# ME1 (Malic enzyme), Macaca mulatta

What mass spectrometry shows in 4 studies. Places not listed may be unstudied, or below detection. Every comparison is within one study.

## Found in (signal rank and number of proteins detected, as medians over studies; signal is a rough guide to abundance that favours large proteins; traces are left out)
- femoral artery | #180 of 3500 (1 study)
- skin of back | #390 of 5300 (1 study)
- thyroid gland | #540 of 5000 (1 study)
- adrenal gland | #840 of 7100 (1 study)
- carotid artery | #670 of 4500 (1 study)
- pituitary gland | #900 of 7200 (1 study)
- aortic arch | #820 of 4800 (1 study)
- hypothalamus | #1100 of 6100 (1 study)
- femoral vein | #820 of 3300 (1 study)
- skeletal muscle | #680 of 2000 (1 study)
- facial skin | #1300 of 3400 (1 study)
- supramarginal gyrus | #1700 of 6200 (1 study)
- lung | #1900 of 6200 (1 study)
- seminal plasma | #980 of 1600 (1 study)
- superior temporal gyrus | #1900 of 6000 (1 study)
- thymus | #2000 of 6800 (1 study)
- frontal pole | #2000 of 6000 (1 study)
- hippocampus | #2000 of 5800 (1 study)
- ovary | #2000 of 4400 (1 study)
- cecum | #2500 of 6500 (1 study)
- duodenum | #2600 of 5900 (1 study)
- heart | #2100 of 3300 (1 study)
- liver | #2800 of 4900 (1 study)

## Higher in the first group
- albumin-depleted amniotic fluid from pregnant rhesus macaques; gestation day 110 vs day 85: 2.1x (n=7)

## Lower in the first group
- albumin-depleted amniotic fluid from pregnant rhesus macaques; gestation day 135 vs day 110: 1.5x (n=7)
- lens nucleus of female rhesus macaques; water-insoluble vs water-soluble fraction, young: 3.5x (n=4)